**Proteins in the chromatin-bound extract of Drosophila L2-4 cultured cells (1 to 490 of 3434)**

Cultured Drosophila L2-4 cells, from the Schneider S2 lineage, were exposed or not to a DNA-mimicking foldamer for 48 hours. They were fractionated with a kit in which chromatin-bound proteins are released by micrococcal nuclease digestion. The foldamers mimic the charge surface of double-stranded DNA, and the study found that they interfere with the origin recognition complex, which helps initiate DNA replication. This page pools treated and untreated cells.

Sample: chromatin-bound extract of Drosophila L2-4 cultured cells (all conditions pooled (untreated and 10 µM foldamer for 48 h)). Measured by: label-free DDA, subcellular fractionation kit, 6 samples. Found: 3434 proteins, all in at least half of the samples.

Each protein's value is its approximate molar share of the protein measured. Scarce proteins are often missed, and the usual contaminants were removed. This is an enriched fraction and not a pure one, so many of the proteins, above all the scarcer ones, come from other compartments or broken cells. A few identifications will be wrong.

Histone H4 (His4): 140000 ppm; Histone H2B (His2B): 100000 ppm; Histone H3 (His3): 48000 ppm; GEO07195p1 (Dmel\CG13117): 38000 ppm; LD45254p (anon-WO0118547.398): 27000 ppm; Histone H2A.v (His2Av): 26000 ppm; Elongation factor 1-alpha 1 (eEF1alpha1): 25000 ppm; Actin-5C (Act5C): 21000 ppm; Heat shock 70 kDa protein cognate 4 (Hsc70-4): 12000 ppm; Large ribosomal subunit protein uL1 (RpL10Ab): 10000 ppm; Elongation factor 1-gamma (eEF1gamma): 9300 ppm; Histone H2A (His2A): 9200 ppm; Heat shock protein 83 (Hsp83): 8100 ppm; Ubiquitin-ribosomal protein eS31 fusion protein (RpS27A/RpL40/Ubi-p63E): 7900 ppm; Fatty acid binding protein, isoform B (fabp): 6600 ppm; Endoplasmic reticulum chaperone BiP (Hsc70-3): 5800 ppm; Nucleoplasmin-like protein (Nlp): 5100 ppm; Peptidyl-prolyl cis-trans isomerase (Dmel\CG2852): 4600 ppm; Histone H1 (His1): 4500 ppm; ATP-dependent RNA helicase (CG6994): 4400 ppm; RNA-binding protein squid (sqd): 4300 ppm; Small ribosomal subunit protein eS7 (RpS7): 4300 ppm; Protein disulfide-isomerase (ERp60): 4300 ppm; Proteasome subunit alpha type-3 (Prosalpha7): 4200 ppm.
Large ribosomal subunit protein P1 (RpLP1): 4100 ppm; Mesencephalic astrocyte-derived neurotrophic factor homolog (Manf): 4100 ppm; rRNA 2'-O-methyltransferase fibrillarin (Fib): 4000 ppm; Nascent polypeptide-associated complex subunit alpha (Nacalpha): 3900 ppm; Small ribosomal subunit protein eS25 (RpS25): 3800 ppm; Tubulin alpha-1 chain (alphaTub84B/alphaTub84D/alphaTub85E): 3400 ppm; Eukaryotic translation elongation factor 2 (eEF2): 3400 ppm; Small ribosomal subunit protein eS8 (RpS8): 3300 ppm; Moesin/ezrin/radixin homolog 1 (Moe): 3200 ppm; Large ribosomal subunit protein uL10 (RpLP0): 3200 ppm; Heterogeneous nuclear ribonucleoprotein 87F (Hrb87F): 3100 ppm; Protein disulfide-isomerase (Pdi): 3000 ppm; Small ribosomal subunit protein uS8A (RpS15Aa): 2900 ppm; 60S ribosomal protein L12 (RpL12): 2900 ppm; Nucleolar protein 58 (nop5): 2900 ppm; ADP-ribosylation factor 1 (Arf1): 2800 ppm; 40S ribosomal protein S24 (RpS24): 2700 ppm; Translationally-controlled tumor protein homolog (Tctp): 2700 ppm; Large ribosomal subunit protein eL31 (RpL31): 2700 ppm; Tubulin beta-1 chain (betaTub56D): 2600 ppm; Cofilin/actin-depolymerizing factor homolog (tsr): 2600 ppm; Small ribosomal subunit protein uS4 (RpS9): 2500 ppm; Single-stranded DNA-binding protein, mitochondrial (mtSSB): 2500 ppm; Small ribosomal subunit protein uS13 (RpS18): 2500 ppm.
LD24793p (Ref1): 2500 ppm; Large ribosomal subunit protein eL14 (RpL14): 2400 ppm; Probable elongation factor 1-delta (eEF1delta): 2400 ppm; Large ribosomal subunit protein P2 (RpLP2): 2400 ppm; Small ubiquitin-related modifier (smt3): 2400 ppm; Transgelin (Chd64): 2400 ppm; Large ribosomal subunit protein eL24 (RpL24): 2400 ppm; Large ribosomal subunit protein uL5 (RpL11): 2300 ppm; DNA-directed RNA polymerases I, II, and III subunit RPABC4 (Polr2K): 2300 ppm; 60S ribosomal protein L34 (RpL34a): 2300 ppm; Lamin Dm0 (Lam): 2200 ppm; Heat shock protein 60A (Hsp60A): 2100 ppm; Small ribosomal subunit protein eS1 (RpS3A): 2000 ppm; Heat shock protein 68 (Hsp68): 2000 ppm; 60S ribosomal protein L21 (RpL21): 2000 ppm; 14-3-3 protein epsilon (14-3-3epsilon): 2000 ppm; Small ribosomal subunit protein eS26 (RpS26): 1900 ppm; 60S ribosomal protein L27 (RpL27): 1900 ppm; Small ribosomal subunit protein uS12 (RpS23): 1900 ppm; Large ribosomal subunit protein eL36 (RpL36): 1800 ppm; Protein disulfide-isomerase A6 homolog (CaBP1): 1800 ppm; Large ribosomal subunit protein uL6 (RpL9): 1800 ppm; ATP synthase subunit beta, mitochondrial (ATPsynbeta): 1800 ppm; Probable elongation factor 1-beta (eEF1beta): 1800 ppm.
Small ribosomal subunit protein uS9 (RpS16): 1800 ppm; ADP,ATP carrier protein (sesB): 1700 ppm; 60S ribosomal protein L35 (RpL35): 1700 ppm; Heterochromatin protein 1 (Su(var)205): 1700 ppm; CG12909 protein (Dmel\CG12909): 1700 ppm; Voltage-dependent anion-selective channel (porin): 1700 ppm; GTP-binding nuclear protein Ran (Ran): 1700 ppm; 3-hydroxyacyl-CoA dehydrogenase type-2 (scu): 1700 ppm; GEO09167p1 (Nph): 1700 ppm; Nucleoside diphosphate kinase (awd): 1700 ppm; Eukaryotic translation initiation factor 5A (eEF5): 1700 ppm; Small ribosomal subunit protein uS5 (RpS2): 1600 ppm; Barrier-to-autointegration factor (baf): 1600 ppm; Small ribosomal subunit protein uS11B (RpS14b/RpS14a): 1600 ppm; Eukaryotic translation initiation factor 2 subunit 1 (eIF2alpha): 1600 ppm; Large ribosomal subunit protein eL20 (RpL18A): 1600 ppm; Peptidyl-prolyl cis-trans isomerase (Cyp1): 1600 ppm; Large ribosomal subunit protein eL28 (RpL28): 1500 ppm; Large ribosomal subunit protein eL18 (RpL18): 1500 ppm; Small ribosomal subunit protein uS3 (RpS3): 1500 ppm; DNA-binding protein modulo (mod): 1500 ppm; Heat shock 70 kDa protein cognate 5 (Hsc70-5): 1500 ppm; High mobility group protein D (HmgD): 1500 ppm; Small ribosomal subunit protein eS28 (RpS28b): 1400 ppm.
Small ribosomal subunit protein eS4 (RpS4): 1400 ppm; Small ribosomal subunit protein uS15 (RpS13): 1400 ppm; Zipper, isoform C (zip): 1400 ppm; Farnesoic acid O-methyl transferase domain-containing protein (Dmel\CG10527): 1400 ppm; Large ribosomal subunit protein uL18 (RpL5): 1400 ppm; Large ribosomal subunit protein eL13 (RpL13): 1400 ppm; Eukaryotic initiation factor 4A (eIF4A): 1400 ppm; Large ribosomal subunit protein uL14 (RpL23): 1400 ppm; Small ribosomal subunit protein RACK1 (Rack1): 1400 ppm; Uncharacterized protein, isoform A (BEST:CK00496): 1400 ppm; Nucleolar protein 56 (Nop56): 1400 ppm; FI01658p (RpL23A): 1400 ppm; Probable small nuclear ribonucleoprotein Sm D1 (SmD1): 1400 ppm; Eukaryotic translation initiation factor 2 subunit 3 (eIF2gamma): 1300 ppm; ATP synthase subunit alpha, mitochondrial (blw): 1300 ppm; Large ribosomal subunit protein uL30 (RpL7): 1300 ppm; Translation machinery-associated protein 7 homolog (CG13364): 1300 ppm; Small ribosomal subunit protein uS17 (RpS11): 1300 ppm; Signal sequence receptor subunit delta (Tapdelta): 1300 ppm; Transcription factor BTF3 (bic): 1300 ppm; 40S ribosomal protein S27 (RpS27): 1300 ppm; Small ribosomal subunit protein eS6 (RpS6): 1300 ppm; Bacchus (Bacc): 1300 ppm, found in 5 of 6; Peroxiredoxin 2 (Prx2): 1200 ppm.
Large ribosomal subunit protein eL32 (RpL32): 1200 ppm; GEO07453p1 (RpL26): 1200 ppm; Enoyl-CoA hydratase, short chain 1, isoform A (Echs1): 1200 ppm; 39 kDa FK506-binding nuclear protein (Fkbp39): 1200 ppm; Calreticulin (Calr): 1200 ppm; Staphylococcal nuclease domain-containing protein 1 (Tudor-SN): 1200 ppm; Small ribosomal subunit protein eS19A (RpS19a): 1200 ppm; Glyceraldehyde-3-phosphate dehydrogenase 2 (Gapdh2): 1100 ppm; Dodeca-satellite-binding protein 1, isoform A (Dp1): 1100 ppm; Protein no-on-transient A (nonA): 1100 ppm; Heterogeneous nuclear ribonucleoprotein A1 (Hrb98DE): 1100 ppm; 60S ribosomal protein L6 (RpL6): 1100 ppm; Cytokine-like nuclear factor N-PAC (Ndf): 1100 ppm; Signal sequence receptor subunit gamma (BEST:CK01296): 1100 ppm; H/ACA ribonucleoprotein complex subunit 2 (NHP2): 1000 ppm; GEO08380p1 (RPA3): 1000 ppm; Eukaryotic translation initiation factor 2 subunit 2 (eIF2beta): 1000 ppm; Large ribosomal subunit protein uL15 (RpL27A): 1000 ppm; Enoyl-CoA delta isomerase 1, mitochondrial (Dmel\CG4598): 1000 ppm; LD43047p (Dmel\CG14712): 1000 ppm; 60S ribosomal protein L30 (RpL30): 1000 ppm; Small ribosomal subunit protein uS2 (sta): 980 ppm; Replication protein A 70 kDa DNA-binding subunit (RPA1): 980 ppm; 60S ribosomal protein L35a (RpL35A): 970 ppm.
Glutathione S transferase T1 (GstT1): 970 ppm; AT27578p (rin): 960 ppm; Arginine kinase 1 (Argk1): 960 ppm; U1 small nuclear ribonucleoprotein A (snf): 960 ppm; Large ribosomal subunit protein uL4 (RpL4): 950 ppm; Small ribosomal subunit protein eS17 (RpS17): 950 ppm; Small ribosomal subunit protein eS10B (RpS10b): 950 ppm; Large ribosomal subunit protein eL22 (RpL22): 940 ppm; Peptidylprolyl isomerase (Dmel\CG14715): 940 ppm; Eukaryotic translation initiation factor 3 subunit I (eIF3i): 930 ppm; Heterogeneous nuclear ribonucleoprotein 27C (Hrb27C): 890 ppm; Small nuclear ribonucleoprotein Sm D3 (SmD3): 890 ppm; Nuclear pore membrane glycoprotein 210 (Gp210): 880 ppm; EF-hand domain-containing protein D2 homolog (Swip-1): 870 ppm; GH21273p (BEST:LD29996): 870 ppm; Chaperonin containing TCP1 subunit 6 (Tcp-1zeta): 860 ppm; Microtubule-associated protein Jupiter (Jupiter): 860 ppm; 6-phosphogluconate dehydrogenase, decarboxylating (Pgd): 860 ppm; Large ribosomal subunit protein eL15 (RpL15): 850 ppm; Large ribosomal subunit protein uL22 (RpL17): 850 ppm; ATP-dependent RNA helicase WM6 (Hel25E): 840 ppm; LD21576p (Nap1): 830 ppm; SD06613p (vig2): 830 ppm; CCT-theta (CCT8): 830 ppm.
Peptidyl-prolyl cis-trans isomerase Fkbp12 (Fkbp12): 810 ppm; Rab11 (Rab11): 810 ppm; UDP-glucose 4-epimerase (Gale): 810 ppm; Large ribosomal subunit protein eL38 (RpL38): 810 ppm; Inositol-3-phosphate synthase (Inos): 800 ppm; Regucalcin homologue (regucalcin): 790 ppm; Cytosolic Prostaglandin E synthase (cPges): 790 ppm; Anon1A4 (Df31): 780 ppm; Eukaryotic peptide chain release factor subunit 1 (eRF1): 770 ppm; Large ribosomal subunit protein eL8 (RpL7A): 770 ppm; Serine-arginine protein 55 (B52): 760 ppm; Prohibitin 1 (Phb1): 750 ppm; Chromatin assembly factor 1 p55 subunit (Caf1-55): 740 ppm; Heat shock protein 83 (Gp93): 740 ppm; Glutathione peroxidase (PHGPx): 730 ppm; FI21236p1 (rump): 720 ppm; Pyruvate kinase (Pyk): 720 ppm; Signal sequence receptor subunit alpha (l(1)G0320): 710 ppm; La protein homolog (La): 700 ppm; PRA1 family protein (Jwa): 700 ppm; Protein SEC13 homolog (Sec13): 700 ppm; Enolase (Eno): 700 ppm; Small ribosomal subunit protein eS12 (RpS12): 700 ppm; Large ribosomal subunit protein eL19 (RpL19): 690 ppm.
Protein argonaute-2 (AGO2): 690 ppm; Deoxyuridine 5-triphosphate nucleotidohydrolase (dUTPase): 680 ppm; Eukaryotic initiation factor 4B (eIF-4B): 680 ppm; Large ribosomal subunit protein uL3 (RpL3): 670 ppm; CG9273 protein (RPA2): 670 ppm; Filamin-A (cher): 670 ppm; Polyadenylate-binding protein (pAbp): 670 ppm; Profilin (chic): 660 ppm; Nuclear migration protein nudC (nudC): 660 ppm; LD40493p (TFAM): 660 ppm; Probable citrate synthase, mitochondrial (Cs1): 660 ppm; LD25575p (P58IPK): 650 ppm; Large ribosomal subunit protein uL2 (RpL8): 640 ppm; Recombination repair protein 1 (Rrp1): 640 ppm; Regulator of chromosome condensation (Rcc1): 640 ppm; RNA-binding protein cabeza (caz): 640 ppm; Stress-induced-phosphoprotein 1 (Hop): 640 ppm; Calcyclin-binding protein (Dmel\CG3226): 640 ppm; AT01533p (Tmem214): 630 ppm; Enoyl-CoA hydratase (Mtpalpha): 630 ppm; Rab GDP dissociation inhibitor (Gdi): 630 ppm; DnaJ-like-2, isoform A (Droj2): 630 ppm; Aldehyde dehydrogenase (Aldh): 620 ppm; Isocitrate dehydrogenase (Idh): 610 ppm.
Proliferating cell nuclear antigen (PCNA): 610 ppm; Endoplasmic reticulum transmembrane protein (Dmel\CG13887): 610 ppm; Protein krasavietz (kra): 610 ppm; Dolichyl-diphosphooligosaccharide--protein glycosyltransferase 48 kDa subunit (Ost48): 600 ppm; Actin-related protein 2/3 complex subunit 4 (Arpc4): 600 ppm; Malate dehydrogenase (Mdh2): 590 ppm; CG6459 protein (P32): 590 ppm; CCT-beta (CCT2): 580 ppm; LD23647p (Dmel\CG5787): 580 ppm; N-terminal amino-acid N(alpha)-acetyltransferase NatA (vnc): 580 ppm; LD29322p (Dmel\CG8507): 580 ppm; 40S ribosomal protein S15 (RpS15): 570 ppm; EG:25E8.1 protein (EG:25E8.1): 560 ppm; Dolichyl-diphosphooligosaccharide--protein glycosyltransferase subunit 1 (CG5364): 560 ppm; Carboxypeptidase D (svr): 550 ppm; Eukaryotic translation initiation factor 4E1 (eIF4E1): 550 ppm; Small nuclear ribonucleoprotein-associated protein B (SmB): 550 ppm; Signal recognition particle 14 kDa protein (Srp14): 550 ppm; HL08109p (Acaa): 540 ppm; CCT-epsilon (Cct5): 540 ppm; ATP synthase, delta subunit, isoform A (ATPsyndelta): 540 ppm; T-complex protein 1 subunit gamma (CCT3): 530 ppm; LD39986p (Rab10): 530 ppm; Polyadenylate-binding protein 2 (Pabp2): 530 ppm.
Kinesin heavy chain (Khc): 530 ppm; F-actin-capping protein subunit alpha (cpa): 520 ppm; Transitional endoplasmic reticulum ATPase TER94 (TER94): 520 ppm; Probable small nuclear ribonucleoprotein G (SNRPG): 510 ppm; Septin-2 (Septin2): 510 ppm; Importin subunit alpha (Pen): 510 ppm; T-complex protein 1 subunit eta (Tcp-1eta): 510 ppm; Rho GDP-dissociation inhibitor 3 (RhoGDI): 510 ppm; NHP2-like protein 1 homolog (hoip): 500 ppm; Signal peptidase complex catalytic subunit SEC11 (twr): 500 ppm; Large ribosomal subunit protein eL37A (RpL37-1): 500 ppm, found in 5 of 6; F-actin-capping protein subunit beta (cpb): 500 ppm; Coatomer subunit delta (deltaCOP): 500 ppm; RuvB-like helicase 1 (pont): 500 ppm; DnaJ protein homolog 1 (DnaJ-1): 500 ppm; Eukaryotic translation initiation factor 3 subunit H (eIF3h): 490 ppm; Zinc finger protein on ecdysone puffs (Pep): 490 ppm; GH10002p (Dmel\CG6013): 480 ppm; Thioredoxin-2 (Trx2): 480 ppm; Pre-mRNA-processing factor 19 (Prp19): 480 ppm; Apoptosis inhibitor 5 homolog (cass): 480 ppm; Neural/ectodermal development factor IMP-L2 (ImpL2): 470 ppm; Spectrin alpha chain (alpha-Spec): 470 ppm; Fructose-bisphosphate aldolase (Ald1): 470 ppm.
Replication factor C 38kD subunit, isoform A (RfC38): 470 ppm; FI06482p (BcDNA:RE18604): 460 ppm; Myosin regulatory light chain sqh (sqh): 460 ppm; GEO11163p1 (Dmel\CG15432): 460 ppm; Peroxisomal multifunctional enzyme type 2 (Mfe2): 460 ppm; AT27789p (glo): 450 ppm; Putative SERF-like protein (CG17931): 450 ppm; JIL-1 anchoring and stabilizing protein, isoform A (Jasper): 450 ppm; Inorganic pyrophosphatase (Nurf-38): 450 ppm; Serine/threonine-protein phosphatase alpha-2 isoform (Pp1-87B): 450 ppm; Probable small nuclear ribonucleoprotein Sm D2 (SmD2): 440 ppm; Capulet, isoform A (capt): 440 ppm; Nuclear pore complex protein Nup50 (Nup50): 440 ppm; Splicing factor, arginine/serine-rich 1 (SF2): 430 ppm; Eukaryotic translation initiation factor eIF1 (eIF1): 430 ppm; Small ribosomal subunit protein uS10 (RpS20): 430 ppm; Eukaryotic translation initiation factor 3 subunit J (eIF3j): 430 ppm; Protein clueless (clu): 430 ppm; Kinesin-like protein Klp61F (Klp61F): 430 ppm; RNA-binding protein 8A (tsu): 430 ppm; Eukaryotic translation initiation factor 3 subunit K (eIF3k): 430 ppm; ATP synthase subunit gamma, mitochondrial (ATPsyngamma): 430 ppm; Acetyl-CoA deacylase (anon-WO0153538.36): 420 ppm; Protein peanut (pnut): 420 ppm.
Cortactin, isoform A (Cortactin): 420 ppm; Cyclin Y, isoform A (CycY): 420 ppm; Reticulocalbin-3 (scf): 410 ppm; LD30155p (lost): 410 ppm; Ran GTPase-activating protein (RanGAP): 410 ppm; RPB5 homolog (Rpb5): 410 ppm; A kinase anchor protein 200, isoform D (Akap200): 410 ppm; 14-3-3 protein zeta (14-3-3zeta): 400 ppm; V-type proton ATPase subunit B (Vha55): 400 ppm; Heat shock 70 kDa protein cognate 1 (Hsc70-1): 400 ppm; Very long-chain specific acyl-CoA dehydrogenase, mitochondrial (cg7461): 390 ppm; Large ribosomal subunit protein eL29 (RpL29): 390 ppm; DNA-directed RNA polymerase II subunit RPB7 (Polr2G): 390 ppm; V-type proton ATPase catalytic subunit A isoform 2 (Vha68-2): 390 ppm; GH16740p (GstT4): 390 ppm; T-complex protein 1 subunit alpha (CCT1): 380 ppm; Eukaryotic translation initiation factor 6 (eIF6): 380 ppm; AT02348p (UQCR-C2): 380 ppm; Hsc70Cb, isoform A (Hsc70Cb): 380 ppm; Proteasome subunit alpha type-2 (Prosalpha2): 370 ppm; Serine hydroxymethyltransferase (Shmt): 370 ppm; Ras-related protein Rap1 (Rap1): 370 ppm; Large ribosomal subunit protein uL13 (RpL13A): 370 ppm; Failed axon connections (fax): 370 ppm.
Prohibitin (Phb2): 360 ppm; FK506-binding protein 59 (Fkbp59): 360 ppm; Protein ROP (Rop): 360 ppm; Annexin B9 (AnxB9): 360 ppm; Thioredoxin reductase 1, mitochondrial (Trxr1): 360 ppm; Fimbrin (Fim): 360 ppm; H/ACA ribonucleoprotein complex subunit 1 (Gar1): 360 ppm; Hsc70-interacting protein 2 (HIP-R/HIP): 350 ppm; ATP-dependent RNA helicase p62 (Rm62): 350 ppm; Dynein light chain Tctex-type (Dlc90F): 350 ppm; Transmembrane emp24 domain-containing protein bai (bai): 350 ppm; Caprin homolog (Capr): 340 ppm; Adipocyte plasma membrane-associated protein Hemomucin (Hmu): 340 ppm; Myosin-2 essential light chain (Mlc-c): 340 ppm; Ubiquitin-activating enzyme E1 (Uba1): 340 ppm; Dipeptidyl peptidase 3 (DppIII): 340 ppm; transketolase (Tkt): 340 ppm; small monomeric GTPase (Sar1): 340 ppm; Dehydrogenase/reductase 4 (Dhrs4): 340 ppm; Density-regulated protein homolog (DENR): 340 ppm; IP17351p (RpL36A): 330 ppm; Microtubule-associated protein RP/EB family member 1 (Eb1): 330 ppm; GEO08928p1 (Irbp18): 330 ppm; Succinate--CoA ligase (skap): 330 ppm.
FI21342p1 (anon-WO0118547.80): 330 ppm; Ribonucleoside-diphosphate reductase large subunit (RnrL): 330 ppm; Lysine--tRNA ligase (Aats-lys): 330 ppm; Protein Rae1 (Rae1): 320 ppm; DNA topoisomerase 2 (Top2): 320 ppm; Flap endonuclease 1 (Fen1): 320 ppm; acetyl-CoA C-acyltransferase (Mtpbeta): 320 ppm; LD07162p (vig): 320 ppm; Aspartate--tRNA ligase, cytoplasmic (Aats-asp): 320 ppm; Dolichyl-diphosphooligosaccharide--protein glycosyltransferase subunit 2 (OstDelta): 320 ppm; Ras-related protein Rab-2 (Rab2): 320 ppm; Tyrosine--tRNA ligase (Aats-tyr): 310 ppm; CDGSH iron-sulfur domain protein (Cisd): 310 ppm; T-complex protein 1 subunit delta (CCT4): 310 ppm; Probable small nuclear ribonucleoprotein E (SmE): 310 ppm; Eukaryotic translation release factor 3, isoform C (Elf): 310 ppm; Guanylate binding protein 128up (128up): 310 ppm; ATP-dependent RNA helicase bel (bel): 310 ppm; AT08565p (Txl): 300 ppm; Icarus, isoform A (ics): 300 ppm; Alanine--tRNA ligase, cytoplasmic (AlaRS): 300 ppm; Cathepsin D (cathD): 300 ppm; DnaJ homolog shv (shv): 300 ppm; Septin-1 (Septin1): 300 ppm.
Eukaryotic initiation factor 4A-III (CG7483): 300 ppm; Guanine nucleotide exchange factor MSS4 homolog (strat): 290 ppm; Eukaryotic translation initiation factor 3 subunit G-1 (eIF3g1): 290 ppm; NTF2-related export protein (Ntf-2): 290 ppm; Small ribosomal subunit protein uS7A (RpS5a/RpS5b): 290 ppm; Zinc finger CCCH domain-containing protein 15 homolog (CG8635): 290 ppm; Ras-like GTP-binding protein Rho1 (Rho1): 280 ppm; Bifunctional lysine-specific demethylase and histidyl-hydroxylase NO66 (NO66): 280 ppm; Cathepsin L1 (CtsL1): 280 ppm; Elongation factor Tu (EfTuM): 280 ppm; Coactosin-like protein (Dmel\CG6891): 280 ppm; Superoxide dismutase [Cu-Zn] (Sod1): 280 ppm; Eukaryotic translation initiation factor 3 subunit F-1 (eIF3f1): 280 ppm; Actin-related protein 2/3 complex subunit 2 (Arpc2): 280 ppm; Inactive selenide, water dikinase-like protein (Sps1): 280 ppm; High mobility group protein DSP1 (Dsp1): 280 ppm; Aconitate hydratase, mitochondrial (Acon): 280 ppm; GH15213p (Dmel\CG12065): 280 ppm; Cytochrome c-2 (Cyt-c-p): 280 ppm; Malignant T-cell-amplified sequence 1 homolog (MCTS1): 280 ppm; E3 SUMO-protein ligase RanBP2 (Nup358): 270 ppm; Charged multivesicular body protein 1, isoform A (Chmp1): 270 ppm; Actin-related protein 3 (Arp3): 270 ppm; Calcium-transporting ATPase sarcoplasmic/endoplasmic reticulum type (SERCA): 270 ppm.
RNA-binding protein 1 (Rbp1): 270 ppm, found in 5 of 6; Threonyl-tRNA synthetase (Aats-thr): 270 ppm; Calmodulin (Cam): 270 ppm; RH59310p (spidey): 270 ppm; RutC family protein UK114 (UK114): 270 ppm, found in 5 of 6; NADP-retinol dehydrogenase (Dmel\CG2064): 270 ppm; Malic enzyme (Men): 270 ppm; Electron transfer flavoprotein subunit alpha (wal): 260 ppm; Mitochondrial-processing peptidase subunit beta (UQCR-C1): 260 ppm; Ubiquitin carboxyl-terminal hydrolase (Usp14): 260 ppm; Glutathione S transferase E6 (GstE6): 260 ppm; RE45833p (Fundc1): 260 ppm; Carnosine dipeptidase 2, isoform A (Cndp2): 260 ppm; Dolichyl-diphosphooligosaccharide--protein glycosyltransferase subunit DAD1 (Dad1): 260 ppm; Canopy b (CNPYb): 260 ppm; SD19268p (Dmel\CG8778): 260 ppm; Nopp140, isoform E (Nopp140): 260 ppm; High mobility group protein Z (HmgZ): 260 ppm; Proteasome subunit beta type-3 (Prosbeta3): 250 ppm; FI01544p (Rab1): 250 ppm; Kinesin-like protein Klp10A (Klp10A): 250 ppm; Chloride intracellular channel Clic (Clic): 250 ppm; LD37574p (yps): 250 ppm; Actin-related protein 2/3 complex subunit (Arpc1): 250 ppm.
Partner of Y14 and mago (Pym): 250 ppm; Proteasome subunit beta type-4 (Prosbeta7): 250 ppm; Probable transaldolase (Taldo): 250 ppm; Electron transfer flavoprotein subunit beta (ETFB): 250 ppm; Heterogeneous nuclear ribonucleoprotein K, isoform A (bl): 250 ppm; Thioredoxin-dependent peroxide reductase, mitochondrial (Prx3): 250 ppm; Ribosome biogenesis protein WDR12 homolog (CG6724): 250 ppm; Proteasome subunit alpha type-6 (Prosalpha1): 240 ppm; Protein lingerer (lig): 240 ppm; Karst, isoform E (kst): 240 ppm; Dynein light chain 1, cytoplasmic (ctp/Cdlc2): 240 ppm; Ras-related protein Rab6 (Rab6): 240 ppm; Eukaryotic translation initiation factor 3 subunit E (eIF3e): 240 ppm; Hsp90 co-chaperone Cdc37 (Cdc37): 240 ppm; Transmembrane emp24 domain-containing protein eca (eca): 240 ppm; Cyclin-dependent kinase 1 (Cdk1): 240 ppm; Eukaryotic translation initiation factor 3 subunit B (eIF3b): 230 ppm; Casein kinase II subunit alpha (CkIIalpha): 230 ppm; thioredoxin-dependent peroxiredoxin (Prx4): 230 ppm; AT03632p (Dmel\CG6310): 230 ppm; Protein Mo25 (Mo25): 230 ppm; RNA-splicing ligase RtcB homolog (RtcB): 230 ppm; SD05439p1 (Dmel\CG10512): 230 ppm; Otefin (Ote): 230 ppm.
Fatty acid synthase 1, isoform A (FASN1): 230 ppm; ADP-ribosylation factor 6 (Arf6): 230 ppm; Protein CDV3 homolog (CG3760): 230 ppm; DNA-directed RNA polymerases I, II, and III subunit RPABC3 (Rpb8): 230 ppm; LD31448p (Dmel\CG8149): 230 ppm; Ribosome quality control complex subunit NEMF homolog (Clbn): 230 ppm; Large ribosomal subunit protein uL16 (RpL10): 230 ppm; E2 ubiquitin-conjugating enzyme (BcDNA:RE63412): 230 ppm; LD15904p (pzg): 220 ppm; Tetraspanin (Tsp42Ee): 220 ppm; H/ACA ribonucleoprotein complex subunit 4 (Nop60B): 220 ppm; Proteasome subunit alpha type-1 (Prosalpha6): 220 ppm; LD24679p (Ar5): 220 ppm; GH03305p (Phgdh): 220 ppm; Ech1: 220 ppm; Nucleoprotein TPR (Mgtor): 220 ppm; Regulatory protein zeste (prod): 220 ppm; DnaJ homolog subfamily C member 2 (Dmel\CG10565): 220 ppm; GEO13361p1 (SLIRP1): 220 ppm; Eukaryotic translation initiation factor 4H1, isoform C (Rbp2): 210 ppm; D-Importin 7/RanBP7 (msk): 210 ppm; Eukaryotic translation initiation factor 3 subunit D-1 (eIF3d1): 210 ppm; Ribosome maturation protein SBDS (Sbds): 210 ppm; Fmr1, isoform G (Fmr1): 210 ppm.
VAMP-associated protein 33kDa, isoform A (Vap-33A): 210 ppm; Serine/threonine-protein kinase polo (polo): 210 ppm; Succinate--CoA ligase [ADP/GDP-forming] subunit alpha, mitochondrial (Scsalpha1): 210 ppm; LD43819p (Dmel\CG1416): 210 ppm; Tubulin beta chain (betaTub60D): 210 ppm; nucleoside diphosphate phosphatase (NTPase): 210 ppm; AP-2 complex subunit alpha (AP-2alpha): 210 ppm; LD45860p (REG): 210 ppm; N-alpha-acetyltransferase 40 (Naa40): 210 ppm; Succinate dehydrogenase [ubiquinone] flavoprotein subunit, mitochondrial (SdhA): 210 ppm; Exosome complex component RRP40 (Rrp40): 210 ppm; Methionine aminopeptidase 2 (und): 210 ppm; Eukaryotic translation initiation factor 3 subunit L (eIF3l): 200 ppm; Probable N-acetyltransferase san (san): 200 ppm; Isoleucyl-tRNA synthetase (Aats-ile): 200 ppm; Protein FAM98B (Dmel\CG5913): 200 ppm; Aldehyde dehydrogenase (Aldh-III): 200 ppm; GM09977p (anon-WO0172774.138): 200 ppm; 10 kDa heat shock protein, mitochondrial (Dmel\CG11267): 200 ppm; V-type proton ATPase subunit E (Vha26): 200 ppm; Protein SET (Set): 200 ppm; Bifunctional glutamate/proline--tRNA ligase (GluProRS): 200 ppm; LD34157p (Dmel\CG10184): 200 ppm; Ribosome-recycling factor, mitochondrial (mRRF1): 200 ppm.
DnaJ homolog subfamily C member 17 (Dmel\CG17187): 200 ppm; EH domain containing protein (Past1): 200 ppm; Adenylosuccinate synthetase (Adss): 200 ppm; Alcohol dehydrogenase class-3 (Fdh): 200 ppm; Eukaryotic translation initiation factor 4C (eIF-1A): 190 ppm, found in 5 of 6; Seryl-tRNA synthetase (SerRS): 190 ppm; Activator of SUMO 1 (Aos1): 190 ppm; Aldo-keto reductase 1B (Ar1): 190 ppm; Eukaryotic translation initiation factor 2A (eIF2A): 190 ppm; RNA polymerase II transcriptional coactivator (Ssb-c31a): 190 ppm, found in 5 of 6.

Core histones H4, H2B and H3 lead the list, and H2A.v, H2A and linker histone H1 also rank high, as expected for nuclease-released chromatin. Nucleolar proteins such as fibrillarin and Nop58 are present too. Abundant translation factors and ribosomal proteins also rank highly, so some carryover from earlier fractions remains.